# TCDM_01935 Cysteine dioxygenase in Trypanosoma cruzi

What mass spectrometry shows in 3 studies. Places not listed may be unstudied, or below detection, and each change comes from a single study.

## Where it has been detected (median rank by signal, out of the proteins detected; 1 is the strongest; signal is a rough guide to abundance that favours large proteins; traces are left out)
- cultured cells (Trypanosoma cruzi with Rattus norvegicus)	#330 of 3100 (1 study)
- cultured cells	#1000 of 3200 (3 studies, 610 to 1100)

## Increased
- metacyclic trypomastigotes vs epimastigotes — Trypanosoma cruzi Sylvio X10 metacyclic trypomastigotes purified from culture vs Trypanosoma cruzi Sylvio X10 epimastigotes from axenic culture — 1.4x (n=4)
- amastigotes vs epimastigotes — Trypanosoma cruzi Sylvio X10 amastigotes purified from infected H9-C2 cardiomyocyte cultures vs Trypanosoma cruzi Sylvio X10 epimastigotes from axenic culture — 3.2x (n=4)
- cell-derived trypomastigotes vs epimastigotes — Trypanosoma cruzi Sylvio X10 cell culture-derived trypomastigotes from infected H9-C2 cardiomyocyte cultures vs Trypanosoma cruzi Sylvio X10 epimastigotes from axenic culture — 2.5x (n=4)